# Succinylacetone

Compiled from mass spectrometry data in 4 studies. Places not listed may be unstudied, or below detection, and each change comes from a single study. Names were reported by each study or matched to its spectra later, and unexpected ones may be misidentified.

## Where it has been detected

- urine (Homo sapiens)  1 study
- blood plasma (Homo sapiens)  1 study
- blood serum (Mus musculus)  1 study
- urine (Rattus norvegicus)  1 study